Escherichia coli Adenine deaminase (ade) [P31441]

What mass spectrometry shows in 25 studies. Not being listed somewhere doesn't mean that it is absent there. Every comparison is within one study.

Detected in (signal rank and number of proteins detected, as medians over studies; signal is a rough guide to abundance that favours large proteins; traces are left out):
- cultured cells (Escherichia coli with Escherichia virus T7) [no. 720 of 2700 (1 study)]
- cultured cells [no. 1000 of 2000 (15 studies, middle half 960 to 1300)]

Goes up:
- aerobic vs anaerobic growth, wild type — uropathogenic Escherichia coli CFT073 cells grown in MOPS glucose minimal medium — 3.3x (n=3)
- 90 min outgrowth vs stationary phase (0 min) — Escherichia coli K-12 cells growing in LB — 15x (n=2)
- lon E240K suppressor vs rnpA49 parent, both at 40 C — Escherichia coli K-12 MG1655 cultures — 1.4x (n=2)
- 5x rnpA49 amplification vs rnpA49 parent, both at 30 C — Escherichia coli K-12 MG1655 cultures — 1.6x (n=2)
- 5x rnpA49 amplification vs rnpA49 parent, both at 40 C — Escherichia coli K-12 MG1655 cultures — 3.5x (n=2)
- glucose plus casamino acids vs glucose only, strain LY177 — Escherichia coli cells grown in M9 minimal medium — 2.2x (n=3)
- 0.5 mM IPTG vs no IPTG, phaB plasmid — engineered E. coli strain MX203 cultures — 10x (n=3)

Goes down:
- nitroxoline-resistant mutant M1 vs wild type — Escherichia coli ATCC 25922 grown to early stationary phase in Mueller-Hinton broth — 2.2x (n=4)
- nitroxoline-resistant mutant M7 vs wild type — Escherichia coli ATCC 25922 grown to early stationary phase in Mueller-Hinton broth — 1.8x (n=4)
- 2,2'-dipyridyl (iron chelation) vs no chelator, in tusA deletion — Escherichia coli BW25113 cells grown anaerobically in LB with nitrate — 1.6x (n=3)
- tolC ybjP double deletion vs wild type, stationary phase — Escherichia coli BW25113 cells grown in Mueller Hinton broth, stationary phase — 2.2x (n=3)
- Resc4 expression vs natural metC expression — soluble fraction of E. coli delta metC cells grown in minimal medium to stationary phase — quantified only in metC soluble (n=3)

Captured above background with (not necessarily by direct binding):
- phosphohistidine analog probe pull-down vs methyl control probe pull-down — photoaffinity probe streptavidin pull-downs from Escherichia coli K-12 lysate — quantified only in pHis analog probe (n=3)